Title: Proximity labelling of endothelial nitric oxide synthase (eNOS) in human HEK cells

Endothelial nitric oxide synthase (eNOS, NOS3) makes nitric oxide in blood-vessel lining cells, where it is regulated by calcium–calmodulin, by phosphorylation and by binding partners such as caveolin-1 and HSP90. In this experiment eNOS was fused to the biotin ligase BioID2 and expressed in human HEK cells given arginine and biotin. Biotinylated neighbouring proteins were captured on streptavidin and compared with pull-downs from cells expressing BioID2 alone.

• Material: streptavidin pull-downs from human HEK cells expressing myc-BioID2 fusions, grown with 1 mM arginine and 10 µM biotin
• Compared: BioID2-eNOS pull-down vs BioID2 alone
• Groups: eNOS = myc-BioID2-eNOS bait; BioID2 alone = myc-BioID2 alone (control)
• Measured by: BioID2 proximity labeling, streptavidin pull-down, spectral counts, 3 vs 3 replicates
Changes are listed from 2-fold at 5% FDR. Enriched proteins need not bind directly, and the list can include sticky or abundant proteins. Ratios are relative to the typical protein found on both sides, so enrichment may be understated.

Of 536 proteins compared, 1 was enriched.

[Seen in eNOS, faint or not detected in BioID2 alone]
symbol,protein_name,replicates_detected
NOS3,Nitric oxide synthase 3,3/3

The eNOS bait is the one protein that passed the strict test for enrichment over the BioID2-only control; known eNOS partners such as caveolin-1 and HSP90 did not pass it, though they may be enriched below this threshold. HEK cells are not endothelial, so partners specific to endothelium may be missing.